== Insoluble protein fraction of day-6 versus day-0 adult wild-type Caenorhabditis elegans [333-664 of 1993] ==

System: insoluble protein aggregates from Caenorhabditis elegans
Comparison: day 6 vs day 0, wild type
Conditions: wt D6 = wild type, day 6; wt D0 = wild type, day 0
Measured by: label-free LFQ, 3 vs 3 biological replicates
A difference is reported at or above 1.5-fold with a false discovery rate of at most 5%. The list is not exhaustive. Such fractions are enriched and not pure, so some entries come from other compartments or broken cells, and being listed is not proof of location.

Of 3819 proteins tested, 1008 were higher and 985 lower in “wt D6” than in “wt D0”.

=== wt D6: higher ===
PAN domain protein (noah-2) [Q9XUE5]; 5.9×
Chromatin target of PRMT1 protein C-terminal domain-containing protein (aly-1) [Q17561]; 5.9×
Protein Skeletor (CELE_F20D1.3) [Q93535]; 5.8×
Transthyretin-like family protein (ttr-6) [O17345]; 5.8×
Fucose-specific lectin (CELE_F52E4.5) [Q20675]; 5.7×
Chitinase-like protein C25A8.4 (cht-3) [Q18143]; 5.7×
Ras-associating domain-containing protein (lin-33) [Q9TYQ5]; 5.7×
Protein F37C4.5 (CELE_ZK1055.7) [O76449]; 5.7×
Uncharacterized protein ZK643.5 (ZK643.5) [P30651]; 5.7×
Protein kinase C-like 3 (pkc-3) [Q19266]; 5.6×
Piwi domain-containing protein (vsra-1) [Q9XVF1]; 5.6×
Retinoid-inducible serine carboxypeptidase (CELE_Y32F6A.5) [G5EDP0]; 5.6×
Septin (unc-61) [Q9U277]; 5.5×
Cystatin cpi-2 (cpi-2) [G5ECM9]; 5.5×
Collagen alpha-1(IV) chain (emb-9) [P17139]; 5.5×
Intermediate filament protein ifd-2 (ifd-2) [Q19782]; 5.5×
mRNA-capping enzyme (cel-1) [Q17607]; 5.4×
Nematode cuticle collagen N-terminal domain-containing protein (col-179) [O17642]; 5.4×
C-type lectin domain-containing protein 87 (clec-87) [Q9XVS3]; 5.4×
Sop-2-related protein 3 (sor-3) [Q11193]; 5.3×
CLE-1C protein (cle-1) [G5EDQ4]; 5.3×
glucuronosyltransferase (ugt-31) [Q86S61]; 5.3×
Nucleosome-remodeling factor subunit NURF301-like (nurf-1) [Q6BER5]; 5.3×
glutathione transferase (gst-24) [Q93694]; 5.3×
GTP-binding protein cgp-1 (cgp-1) [Q18905]; 5.2×
Glycosyltransferase 25 family member (CELE_D2045.9) [Q18989]; 5.2×
Intracellular phospholipase A2 (ipla-2) [Q20500]; 5.2×
Kinesin motor domain-containing protein (CELE_T28C6.7) [C6KRI9]; 5.2×
EF-hand domain-containing protein (cal-5) [Q18136]; 5.2×
CUB-like domain-containing protein (C17H12.8) [O45078]; 5.1×
Probable splicing factor, arginine/serine-rich 7 (rsp-7) [O01159]; 5×
TLC domain-containing protein fld-1 (fld-1) [G5EF48]; 5×
Aurora/IPL1-related protein kinase 2 (air-2) [O01427]; 5×
Moesin/ezrin/radixin homolog 1 (frm-2) [Q9GP93]; 5×
UBX domain-containing protein (CELE_H40L08.1) [O45628]; 5×
Zinc metalloproteinase nas-37 (nas-37) [Q93243]; 4.9×
F-box domain-containing protein (C14B1.3) [Q17962]; 4.9×
legumain (lgmn-1) [G5EBF4]; 4.9×
Uterine Lumin Expressed/locailized (ule-3) [Q18947]; 4.9×
Putative phospholipase B-like 1 (Y37D8A.2) [Q9XWV2]; 4.8×
JmjC domain-containing protein (utx-1) [A0A131MCP7]; 4.8×
CYtochrome P450 family (cyp-14a5) [Q27531]; 4.8×
Chitin-binding domain protein cbd-1 (cbd-1) [O45599]; 4.8×
LYSozyme (lys-8) [Q09975]; 4.8×
ShKT domain-containing protein (tyr-4) [O01497]; 4.7×
Peptidase S1 domain-containing protein (try-14) [Q9GPA1]; 4.7×
CUB_2 domain-containing protein (B0024.4) [Q17420]; 4.7×
Uncharacterized protein (CELE_F17C11.11) [E1B6S4]; 4.7×
Serpentine Receptor, class R (srr-4) [O44618]; 4.7×
Transthyretin-like family protein (ttr-18) [Q17473]; 4.7×
Transmembrane matrix receptor MUP-4 (mup-4) [Q21281]; 4.7×
Decapping nuclease (CELE_M01G12.9) [O62317]; 4.7×
Fatty acid-binding protein homolog 2 (lbp-2) [Q20224]; 4.6×
Nematode cuticle collagen N-terminal domain-containing protein (col-122) [Q22183]; 4.6×
Condensin complex subunit 1 (dpy-28) [Q9U2M1]; 4.6×
Set1/Ash2 histone methyltransferase complex subunit ash-2 (ash-2) [G5EFZ3]; 4.6×
Rac GTPase-activating protein 1 (cyk-4) [Q9XUS9]; 4.6×
Condensin complex subunit capg-1 (capg-1) [G5EFJ4]; 4.6×
UTP--glucose-1-phosphate uridylyltransferase (CELE_D1005.2) [Q18910]; 4.5×
Ubiquitin carboxyl-terminal hydrolase (N1NVC2); 4.5×
Probable splicing factor, arginine/serine-rich 1 (rsp-1) [Q23121]; 4.5×
C-type LECtin (clec-63) [O45444]; 4.5×
GTP exchange factor for ARFs 1 (grp-1) [P34512]; 4.5×
Uncharacterized protein (CELE_R13H4.2) [A5Z2W3]; 4.5×
HMG (hmg-11) [G5EEL9]; 4.4×
Endoribonuclease endu-1 (endu-1) [Q21109]; 4.4×
Ribonuclease T2 protein rnst-2 (rnst-2) [O61887]; 4.4×
DUF1080 domain-containing protein (pqn-52) [G4SL51]; 4.3×
DUF19 domain-containing protein (CELE_F55B11.2) [O17891]; 4.3×
C-type lectin domain-containing protein 88 (clec-88) [Q86NG3]; 4.3×
Collagen alpha-2(IV) chain (let-2) [P17140]; 4.3×
glucuronosyltransferase (ugt-28) [P91038]; 4.3×
CUB_2 domain-containing protein (CELE_ZK6.11) [Q6EZG8]; 4.3×
Histone H4 (his-1) [P62784]; 4.3×
CHANNEL_COLICIN domain-containing protein (C03B1.14) [Q95QY5]; 4.2×
Kinesin-like protein (zen-4) [G5EC43]; 4.2×
Nuclear RNAi defective-3 protein (nrde-3) [Q21691]; 4.1×
Nematode cuticle collagen N-terminal domain-containing protein (col-184) [I2HA94]; 4.1×
Uncharacterized protein F44E2.3 (F44E2.3) [P34433]; 4.1×
PWI domain-containing protein (rsr-1) [O62185]; 4.1×
Probable splicing factor, arginine/serine-rich 2 (rsp-2) [Q23120]; 4×
EGF-like domain-containing protein (kola-5) [A0A0K3ARI2]; 4×
TransThyretin-Related family domain (ttr-24) [Q9XXR4]; 4×
Disks large homolog 1 (dlg-1) [G5ECY0]; 4×
Asparagine synthetase [glutamine-hydrolyzing] (asns-2) [Q21463]; 4×
Transient receptor potential cation channel subfamily A member 1 homolog (trpa-1) [Q18297]; 4×
Chitin-binding type-2 domain-containing protein (C39D10.7) [Q18529]; 4×
Histone-lysine N-methyltransferase (set-16) [G5EGI1]; 4×
Fatty-acid and retinol-binding protein 1 (far-1) [P34382]; 4×
Peptidyl-prolyl cis-trans isomerase 10 (cyn-10) [P52017]; 4×
Protein lin-36 (lin-36) [P34427]; 3.9×
Uncharacterized protein (C10B5.3) [O16319]; 3.9×
glucuronosyltransferase (ugt-29) [H2L0C9]; 3.9×
glutamine synthetase (gln-1) [Q95YD1]; 3.9×
TPR_REGION domain-containing protein (tftc-3) [Q95PV7]; 3.9×
Poly(U)-binding-splicing factor rnp-6 (rnp-6) [Q9N3S4]; 3.9×
Leucine-rich repeat-containing protein egg-6 (egg-6) [P90920]; 3.9×
Pre-mRNA-processing factor 39 (prp-39) [Q22961]; 3.8×
Regulator of spindle assembly protein 2 (rsa-2) [G5EFV3]; 3.8×
Zinc metalloproteinase nas-11 (nas-11) [Q21432]; 3.8×
SRRM2 protein homolog rsr-2 (rsr-2) [Q9U213]; 3.8×
Galectin (lec-5) [G5EFI4]; 3.8×
Calx-beta domain-containing protein (ncx-3) [G5ECW0]; 3.7×
J domain-containing protein (dnj-23) [Q22751]; 3.7×
HAlF transporter (PGP related) (haf-7) [Q9U275]; 3.7×
Nematode cuticle collagen N-terminal domain-containing protein (col-124) [Q9NAR3]; 3.7×
Beta-hexosaminidase A (hex-1) [Q22492]; 3.7×
SWI/SNF chromatin remodeling complex core catalytic subunit swsn-4 (swsn-4) [G5EF53]; 3.7×
DnaJ homolog subfamily C member 10 (dnj-27) [Q9XWE1]; 3.7×
Ribonucleoside-diphosphate reductase small chain (rnr-2) [P42170]; 3.7×
Probable histone deacetylase complex subunit SAP18 (C16C10.4) [Q09250]; 3.6×
Laminin subunit alpha lam-3 (lam-3) [G5ECE3]; 3.6×
Aspartic protease 4 (asp-4) [Q21966]; 3.6×
Nematode cuticle collagen N-terminal domain-containing protein (col-140) [Q19813]; 3.6×
SET domain-containing protein (CELE_Y77E11A.7) [H2L0E0]; 3.6×
Alpha-galactosidase (gana-1) [Q21801]; 3.6×

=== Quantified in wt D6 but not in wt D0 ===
Nose resistant-to-fluoxetine protein N-terminal domain-containing protein (oac-14) [Q19239]; 3/3 replicates
Vang-like protein (vang-1) [Q95ZZ6]; 3/3 replicates
NADAR domain-containing protein (CELE_T24A6.7) [O61936]; 3/3 replicates
Serpentine Receptor, class U (C08F1.10) [Q8MXJ2]; 3/3 replicates
Condensin-2 complex subunit hcp-6 (hcp-6) [Q95Y84]; 3/3 replicates
Protein irg-2 (irg-2) [O16224]; 3/3 replicates
Sjogren's syndrome/scleroderma autoantigen 1 (Autoantigen p27) (CELE_Y39A1A.3) [G5EEN7]; 3/3 replicates
Conserved plasma membrane protein (CELE_F53B3.5) [Q20713]; 3/3 replicates
Calcineurin-like phosphoesterase domain-containing protein (C41G11.1) [Q3Y403]; 3/3 replicates
C-type LECtin (clec-222) [O62024]; 3/3 replicates
Tyrosine-protein phosphatase vhp-1 (vhp-1) [Q10038]; 3/3 replicates
LiPocalin-Related protein (lpr-3) [G5EEA2]; 3/3 replicates
Protein containing ALS2cr12 (ALS2CR12) signature (pals-6) [O45258]; 3/3 replicates
Ankyrin repeat and LEM domain-containing protein 2 homolog (lem-4) [H2KZB2]; 3/3 replicates
GTP 3',8-cyclase (CELE_F49H6.5) [Q9XV04]; 3/3 replicates
PUD1_2 domain-containing protein (ifas-1) [Q4W516]; 3/3 replicates
Cullin-6 (cul-6) [Q21346]; 3/3 replicates
p-GlycoProtein related (pgp-5) [Q17645]; 3/3 replicates
TransThyretin-Related family domain (ttr-25) [Q9XXQ6]; 3/3 replicates
Chromosome condensation protein dpy-27 (dpy-27) [P48996]; 3/3 replicates
C-type lectin domain-containing protein (clec-196) [Q9XVT9]; 3/3 replicates
CUB_2 domain-containing protein (CELE_K08D8.6) [M1Z859]; 3/3 replicates
C-type lectin domain-containing protein (clec-83) [Q9N3B9]; 3/3 replicates
Protein lin-15B (lin-15B) [Q27395]; 3/3 replicates
Amino acid transporter transmembrane domain-containing protein (slc-36.1) [O45936]; 3/3 replicates
FHA domain-containing protein (pmlr-1) [P91125]; 3/3 replicates
SET domain-containing protein (CELE_ZK1053.4) [O45995]; 3/3 replicates
Protein gfi-3 (gfi-3) [Q93903]; 3/3 replicates
Protein containing ALS2cr12 (ALS2CR12) signature (pals-28) [Q17468]; 3/3 replicates
RAP domain-containing protein (C54G4.9) [Q18854]; 3/3 replicates

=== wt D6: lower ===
thiosulfate sulfurtransferase (mpst-6) [G5ECA0]; 3.7×
Amiloride-sensitive sodium channel (del-6) [Q8MPW0]; 3.7×
Nematode Specific Peptide family (nsph-4.2) [G5ECF8]; 3.7×
Thioredoxin domain-containing protein (C35B1.5) [O45060]; 3.7×
Adenylate kinase (let-754) [P34346]; 3.7×
Pumilio domain-containing protein 12 (puf-12) [Q09622]; 3.7×
Methylmalonyl-CoA epimerase, mitochondrial (mce-1) [G5EEG4]; 3.7×
Cholesterol 25-hydroxylase-like protein (F35C8.5) [Q20027]; 3.7×
Putative pyrroline-5-carboxylate reductase 4 (pycr-4) [Q20848]; 3.7×
Probable fumarate hydratase, mitochondrial (fum-1) [O17214]; 3.7×
Adenine phosphoribosyltransferase (aprt-1) [P91455]; 3.7×
Medium-chain acyl-CoA ligase ACSF2, mitochondrial (acs-1) [Q9UAV8]; 3.6×
CYtochrome P450 family (cyp-37a1) [Q9XVA6]; 3.6×
ATP-dependent RNA helicase glh-1 (glh-1) [P34689]; 3.6×
Malate dehydrogenase, mitochondrial (mdh-2) [O02640]; 3.6×
Uncharacterized protein (oxy-5) [A7DT45]; 3.5×
Major sperm protein (CELE_T23F11.2) [Q22694]; 3.5×
Vitellogenin-3 (vit-3) [Q9N4J2]; 3.5×
Major sperm protein (tag-267) [Q23205]; 3.5×
Pre-rRNA-processing protein pro-1 (pro-1) [Q22006]; 3.5×
Probable H/ACA ribonucleoprotein complex subunit 1-like protein (garr-1) [Q9TYK1]; 3.5×
Fatty acid-binding protein homolog 7 (lbp-7) [O02323]; 3.5×
N-acetyltransferase domain-containing protein (CELE_F21C10.9) [Q19661]; 3.5×
NADH:flavin oxidoreductase/NADH oxidase N-terminal domain-containing protein (CELE_F17A9.5) [O16215]; 3.4×
peptide-methionine (S)-S-oxide reductase (msra-1) [O02089]; 3.4×
Probable mitochondrial pyruvate carrier 1 (mpc-1) [Q21828]; 3.4×
Guanine nucleotide-binding protein-like 3 homolog (nst-1) [Q21086]; 3.4×
Folate-like transporter 2 (folt-2) [O45166]; 3.4×
CRAL-TRIO domain-containing protein (cgr-1) [Q22824]; 3.4×
Major sperm protein (CELE_F21H7.5) [O45386]; 3.4×
TAil-Anchored Protein (taap-1) [Q21525]; 3.4×
Aldehyde dehydrogenase domain-containing protein (alh-12) [Q7Z1Q3]; 3.4×
Histidine phosphatase family protein (acp-6) [Q9GUF2]; 3.3×
Vitellogenin-4 (vit-4) [P18947]; 3.3×
3-hydroxyacyl-CoA dehydrogenase type-2 (ard-1) [Q19102]; 3.3×
Putative H/ACA ribonucleoprotein complex subunit 4 (dkc-1) [O17919]; 3.3×
Leucine-rich PPR motif-containing protein, mitochondrial (mma-1) [Q17974]; 3.3×
Heat shock protein hsp-6 (hsp-6) [P11141]; 3.3×
Myosin regulatory light chain 2 (mlc-2) [P19626]; 3.2×
Guanyl-specific ribonuclease pgl-3 (pgl-3) [G5EBV6]; 3.2×
Long chain fatty acid elongase 6 (elo-6) [Q20303]; 3.2×
Putative rRNA methyltransferase (Q5CCJ2); 3.2×
Transaldolase (tald-1) [Q966C7]; 3.2×
glutamine--fructose-6-phosphate transaminase (isomerizing) (gfat-2) [Q19699]; 3.2×
Small ribosomal subunit protein eS21 (rps-21) [P49197]; 3.2×
Protein LSM14 homolog car-1 (car-1) [Q9XW17]; 3.2×
GP-PDE domain-containing protein (CELE_Y40C5A.4) [W6RTL8]; 3.2×
Piwi domain-containing protein (csr-1) [H2KZD5]; 3.1×
glutathione transferase (gst-27) [Q9NAB3]; 3.1×
Uncharacterized protein ZK1236.5 (ZK1236.5) [P34621]; 3.1×
Peptidase A1 domain-containing protein (asp-14) [Q94271]; 3.1×
Peptidase M20 dimerisation domain-containing protein (pes-9) [O18000]; 3.1×
F-box domain-containing protein (pes-2.1) [G5ECQ5]; 3.1×
Malate dehydrogenase (CELE_VF13D12L.3) [G5EDW8]; 3.1×
Acetyl-CoA C-acetyltransferase (CELE_T02G5.7) [Q22101]; 3.1×
Fructose-1,6-bisphosphatase isozyme 2 (fbp-1) [G5EBJ7]; 3.1×
DUF1513 domain-containing protein (CELE_K09E2.3) [Q21392]; 3.1×
Phosphatidylethanolamine-binding protein homolog F40A3.3 (F40A3.3) [O16264]; 3.1×
Probable delta-1-pyrroline-5-carboxylate synthase (alh-13) [P54889]; 3.1×
Ribosomal RNA-processing protein 7 homolog (ZC434.4) [Q23314]; 3×
Probable multifunctional protein ADE2 (paic-1) [Q10457]; 3×
Dihydroxyacetone phosphate acyltransferase (acl-7) [G5EFP8]; 3×
Uncharacterized protein (CELE_F53F4.16) [Q6BES8]; 3×
DeHydrogenases, Short chain (CELE_D1054.8) [Q18946]; 3×
ATP-dependent zinc metalloprotease YME1 homolog (ymel-1) [P54813]; 3×
Calponin-like protein clik-2 (clik-2) [Q09936]; 3×
Isocitrate dehydrogenase (idh-1) [Q21032]; 3×
Major sperm protein (I2HA90); 3×
GrpE protein homolog, mitochondrial (C34C12.8) [Q18421]; 3×
Cytochrome c oxidase subunit 6A, mitochondrial (cox-6A) [Q20779]; 3×
Conserved regulator of innate immunity protein 3 (cri-3) [Q21018]; 2.9×
CTP synthase (ctps-1) [G5EC98]; 2.9×
ATP-dependent RNA helicase (CELE_F55F8.2) [P91340]; 2.9×
NADP-dependent oxidoreductase domain-containing protein (exc-15) [Q22352]; 2.9×
Dihydropyrimidine dehydrogenase [NADP(+)] (dpyd-1) [Q18164]; 2.9×
Histone H1.4 (hil-4) [O17536]; 2.9×
Fructose-bisphosphate aldolase 1 (aldo-1) [P54216]; 2.9×
Nucleolar protein 6 (nol-6) [Q95XY4]; 2.9×
RNA polymerase I associated factor, A49-like protein (rpoa-49) [Q95X83]; 2.9×
Mitochondrial import inner membrane translocase subunit TIM23 (timm-23) [Q9XVQ2]; 2.9×
Probable-ribose 5-phosphate isomerase (rpia-1) [P41994]; 2.8×
ABC-type antigen peptide transporter (haf-9) [O44897]; 2.8×
L-serine deaminase (srdh-1) [Q21080]; 2.8×
Fatty acid-binding protein homolog 6 (lbp-6) [O01812]; 2.8×
Cytochrome c 2.1 (cyc-2.1) [P19974]; 2.8×
Survival of motor neuron-related-splicing factor 30 (tdrd-3) [Q965Q9]; 2.8×
Probable methylenetetrahydrofolate reductase (NADPH) (mthf-1) [Q17693]; 2.8×
Succinate--CoA ligase [GDP-forming] subunit beta, mitochondrial (sucg-1) [P53589]; 2.8×
Isocitrate dehydrogenase (idhg-2) [Q95YD8]; 2.8×
Methyltransferase domain-containing protein (rips-1) [O01593]; 2.8×
Long-chain-fatty-acid--CoA ligase (acs-5) [Q9XWD1]; 2.8×
Aminoacylase-1 (C10C5.4) [Q17899]; 2.8×
Triokinase/FMN cyclase (CELE_W02H5.8) [Q9N5C4]; 2.7×
Mitochondrial-processing peptidase subunit beta (mppb-1) [Q23295]; 2.7×
YitH/HolE acetyltransferase (GNAT) domain-containing protein (CELE_ZK228.3) [O46009]; 2.7×
Glucose-6-phosphate isomerase (gpi-1) [Q9U1Q2]; 2.7×
Nucleosome assembly protein 1-like 1 (nap-1) [Q19007]; 2.7×
Globin-like protein (glb-1) [P30627]; 2.7×
DUF833-domain-containing protein (hrg-10) [Q9U1Q8]; 2.7×
Enolase (enol-1) [Q27527]; 2.7×
Aquaporin-9 (aqp-7) [Q21473]; 2.7×
D-2-hydroxyglutarate dehydrogenase, mitochondrial (dhgd-1) [G5EE46]; 2.7×
Innexin-14 (inx-14) [O62136]; 2.7×
Copper transport protein ATOX1 (cuc-1) [G5EE41]; 2.7×
FAD-dependent oxidoreductase domain-containing protein 1 (CELE_M04B2.4) [Q21504]; 2.7×
DUF4440 domain-containing protein (CELE_Y105C5B.5) [Q9U315]; 2.7×
Enoyl-CoA hydratase, mitochondrial (ech-5) [O45106]; 2.7×
ATP synthase subunit e, mitochondrial (CELE_F44E5.1) [Q9XU97]; 2.7×
Calponin-like protein OV9M (clik-1) [Q23050]; 2.7×
Bifunctional purine biosynthesis protein ATIC (atic-1) [Q95QQ4]; 2.7×
LRRCT domain-containing protein (lron-7) [H2L0D5]; 2.7×
Choline/carnitine acyltransferase domain-containing protein (B0395.3) [Q17499]; 2.6×
Histone deacetylase domain-containing protein (hda-5) [Q8I4I9]; 2.6×
Glutamine synthetase (gln-3) [Q2HQL4]; 2.6×
Protein kinase domain-containing protein (CELE_ZK354.2) [H2KZZ9]; 2.6×

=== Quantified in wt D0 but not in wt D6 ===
Peptidase C1A papain C-terminal domain-containing protein (cpr-9) [Q20950]; 3/3 replicates
Checkpoint protein (hus-1) [G5EFI9]; 3/3 replicates
Williams-Beuren syndrome chromosomal region 16 protein (CELE_W09G3.7) [G5EEZ1]; 3/3 replicates
Dimethylaniline monooxygenase (fmo-1) [G5EDP6]; 3/3 replicates
Peroxisomal membrane protein 4 (pxmp-4) [P91262]; 3/3 replicates
Acyl-coenzyme A diphosphatase FITM2 (fitm-2) [Q5CZ37]; 3/3 replicates
Target of rapamycin complex subunit lst8 (mlst-8) [E5QCF5]; 3/3 replicates
VWFD domain-containing protein (CELE_M01F1.8) [Q7YXB7]; 3/3 replicates
DUF4105 domain-containing protein (CELE_W10G11.19) [O44923]; 3/3 replicates
LRRCT domain-containing protein (lron-8) [Q86S81]; 3/3 replicates
Major facilitator superfamily (MFS) profile domain-containing protein (C06H5.6) [G5EDA7]; 3/3 replicates
Methyltransferase BUD23 (C27F2.4) [Q18257]; 3/3 replicates
Expressed conserved protein (spsp-1) [Q19138]; 3/3 replicates
Probable 3-hydroxyacyl-CoA dehydrogenase F54C8.1 (F54C8.1) [P34439]; 3/3 replicates
PapD_N domain-containing protein (B0273.1) [O44170]; 3/3 replicates
mannose-6-phosphate isomerase (C05C8.7) [O16315]; 3/3 replicates
protein-disulfide reductase (CELE_F17B5.1) [O45373]; 3/3 replicates
Amine oxidase domain-containing protein (hpo-15) [O76383]; 3/3 replicates
Flavin-containing monooxygenase (C46H11.2) [Q9GYJ1]; 3/3 replicates
DUF1248 domain-containing protein (CELE_ZK1248.5) [Q23414]; 3/3 replicates
Lipoprotein (CELE_Y43F8A.2) [Q9U2G6]; 3/3 replicates
LIPaSe related (lips-6) [Q23548]; 3/3 replicates
Probable tRNA (uracil-O(2)-)-methyltransferase (C23G10.7) [Q45EK7]; 3/3 replicates
Uncharacterized protein F54C8.7 (F54C8.7) [P34445]; 3/3 replicates
HORMA domain-containing protein (him-3) [G5EBG0]; 3/3 replicates
Emerin homolog 1 (emr-1) [O01971]; 3/3 replicates
Putative UDP-glucuronosyltransferase ugt-50 (ugt-50) [Q22295]; 3/3 replicates
MYND-type domain-containing protein (pdcd-2) [Q21826]; 3/3 replicates
Ubiquinone biosynthesis protein coq-4, mitochondrial (coq-4) [P91428]; 3/3 replicates
RanBP2-type domain-containing protein (npp-7) [P91457]; 3/3 replicates
PNPLA domain-containing protein (ipla-7) [G5EF58]; 3/3 replicates
Hypersensitive to pore-forming toxin protein 40 (hpo-40) [Q23647]; 3/3 replicates
37S ribosomal protein S25, mitochondrial (C38C3.3) [G4S6S8]; 3/3 replicates
DeHydrogenases, Short chain (CELE_DC2.5) [Q9UAW2]; 3/3 replicates
Enoyl-[acyl-carrier-protein] reductase, mitochondrial (Y48A6B.9) [Q9XXC8]; 3/3 replicates
HTH OST-type domain-containing protein (mip-1) [Q18509]; 3/3 replicates
Uncharacterized protein (CELE_T20B5.2) [Q22600]; 3/3 replicates
Skp1-related protein (skr-2) [G5EDD8]; 3/3 replicates
Rab-GAP TBC domain-containing protein (tbc-3) [O45434]; 3/3 replicates
Thioredoxin domain-containing protein (txdc-15) [Q18810]; 3/3 replicates
Putative protein C31H2.4 (C31H2.4) [Q18347]; 3/3 replicates
Probable complex I intermediate-associated protein 30, mitochondrial (nuaf-1) [Q18726]; 3/3 replicates
Probable tubulin polyglutamylase ttll-15 (ttll-15) [Q21279]; 3/3 replicates
Probable selenide, water dikinase (seld-1) [O62461]; 3/3 replicates
MYND-type domain-containing protein (set-30) [Q23084]; 3/3 replicates
Cation diffusion facilitator family protein 1 (cdf-1) [Q95QW4]; 3/3 replicates
Zc3h12a-like Ribonuclease NYN domain-containing protein (nyn-2) [Q9NA28]; 3/3 replicates
Ubiquitin carboxyl-terminal hydrolase (CELE_F07A11.4) [Q19132]; 3/3 replicates
Cholesterol 7-desaturase (daf-36) [Q17938]; 3/3 replicates
Sperm-specific class P protein 16 (ssp-16) [P91499]; 3/3 replicates
Fatty Acid CoA Synthetase family (acs-10) [O02200]; 3/3 replicates
THAP4-like heme-binding beta-barrel domain-containing protein (C55A6.12) [Q5FC47]; 3/3 replicates
Zinc finger protein 593 homolog (znf-593) [Q9U239]; 3/3 replicates
Putative serine protease F56F10.1 (F56F10.1) [P90893]; 3/3 replicates
Putative serine/threonine-protein phosphatase C06A1.3 (C06A1.3) [P48458]; 3/3 replicates
Uncharacterized sugar kinase R08D7.7 (R08D7.7) [P30646]; 3/3 replicates
Replication termination factor 2 (tads-1) [O02209]; 3/3 replicates
Choline kinase A2 (cka-2) [Q22942]; 3/3 replicates
Peroxidasin homolog pxn-2 (pxn-2) [G5EG78]; 3/3 replicates
Rho-GAP domain-containing protein (CELE_Y92H12BL.7) [A0A5S9MQG4]; 3/3 replicates
Major facilitator superfamily (MFS) profile domain-containing protein (mct-5) [Q22109]; 3/3 replicates
VWFA domain-containing protein (C24B9.3) [O76430]; 3/3 replicates
CRE-UNC-96 protein (unc-96) [O76566]; 3/3 replicates
Importin subunit alpha-1 (ima-1) [Q22560]; 3/3 replicates
Sodium/potassium-transporting ATPase subunit alpha (catp-4) [G5EFV6]; 3/3 replicates
Transmembrane protein 201 homolog (samp-1) [Q22747]; 3/3 replicates
Putative cytochrome P450 CYP13A2 (cyp-13A2) [Q27518]; 3/3 replicates
EHS-1 (ehs-1) [Q9BIF4]; 3/3 replicates
Protein-tyrosine-phosphatase (Q9TZQ1); 3/3 replicates
Protein TALPID3 (CELE_F26G5.1) [B1GRK6]; 3/3 replicates
Anion transporter ABTS-2 (abts-2) [G5EGB9]; 3/3 replicates